Title: Dolichyl-phosphate-mannose--protein mannosyltransferase 4 (PMT4) in Candida albicans [Q59X23]

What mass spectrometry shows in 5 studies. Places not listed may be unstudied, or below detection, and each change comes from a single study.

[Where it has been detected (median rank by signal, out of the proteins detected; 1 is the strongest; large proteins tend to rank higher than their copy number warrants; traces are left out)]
cultured cells: rank 2000 of 3600 (3 studies, 1900 to 2200)
bone marrow-derived macrophages (Mus musculus with Candida albicans): rank 3700 of 9300 (1 study)

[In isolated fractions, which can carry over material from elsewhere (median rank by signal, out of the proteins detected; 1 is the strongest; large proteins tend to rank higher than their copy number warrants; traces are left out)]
cultured cells, mitochondria: rank 550 of 2000 (1 study)